Title: Zinc transporter 2 (ZIP2) in Arabidopsis thaliana

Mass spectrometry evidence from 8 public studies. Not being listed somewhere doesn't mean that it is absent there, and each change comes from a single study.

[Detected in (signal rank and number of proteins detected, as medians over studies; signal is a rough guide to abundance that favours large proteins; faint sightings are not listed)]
* root | #750 of 5700 (4 studies, 510 to 1500)

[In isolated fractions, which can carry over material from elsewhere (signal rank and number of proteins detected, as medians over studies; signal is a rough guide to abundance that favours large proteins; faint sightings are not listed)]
* root, plasma membrane | #400 of 4800 (1 study)
* cultured cells, clathrin-coated vesicles | #520 of 3400 (1 study)

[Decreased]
* proUBQ10::sfGFP-MfnG (OMY-producing) vs wild type — roots of 14-day-old Arabidopsis thaliana seedlings grown on MS Gelzan plates — 1.8× (n=3)
* 150 mM NaCl for 2 days vs untreated, in Col-0 — seedlings of Arabidopsis thaliana Col-0 — 2.7× (n=3)
* snap33-1 mutant vs wild type — 12-day-old Arabidopsis thaliana seedlings — 2.1× (n=3)